Title: Srd5a1 (3-oxo-5-alpha-steroid 4-dehydrogenase 1), Mus musculus

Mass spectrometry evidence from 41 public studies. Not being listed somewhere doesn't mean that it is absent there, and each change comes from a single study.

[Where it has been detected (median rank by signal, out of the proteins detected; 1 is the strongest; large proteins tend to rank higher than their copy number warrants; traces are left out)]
  hepatocytes — #2300 of 7600 (3 studies, 1400 to 3700)
  liver — #2400 of 5700 (39 studies, middle half 1600 to 2800)

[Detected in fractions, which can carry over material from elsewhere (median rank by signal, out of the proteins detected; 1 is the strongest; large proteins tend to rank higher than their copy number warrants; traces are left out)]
  liver, mitochondria — #780 of 2700 (1 study)

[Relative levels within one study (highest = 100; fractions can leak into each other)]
  liver 100, kidney 5, brain 4
  liver 100, kidney 11, brain 10

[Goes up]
  NPLC0393 vs no NPLC0393, both with CCl4 — liver of male C57BL/6 mice — 2.1-fold (n=3)
  partial hepatectomy vs control — liver of mice — 1.7-fold (n=7)

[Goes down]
  CCl4 vs olive oil control — liver of male C57BL/6 mice — 3.9-fold (n=3)
  IMT vs vehicle, both on a chow diet — liver tissue of adult male C57BL/6N mice on a chow diet — 1.7-fold (n=3)
  high-fat diet vs chow diet, both vehicle-treated — liver tissue of adult male C57BL/6N mice on a high-fat diet vs liver tissue of adult male C57BL/6N mice on a chow diet — 2.3-fold (n=3)
  hepatocyte Tsc1 knockout vs wild type — livers of adult female mice after 24 h fasting — 1.4-fold (n=4)
  C26 tumour-bearing cachexia vs PBS control, both vehicle-treated — liver of adult male CD2F1 mice — 5-fold (n=4)
  high-fat diet vs normal chow diet — liver of mice — 2.1-fold (n=8)

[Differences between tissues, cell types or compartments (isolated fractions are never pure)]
  liver vs brain — Mus musculus — 28-fold higher (n=2)
  liver vs brain — Mus musculus — 9.6-fold higher (n=2)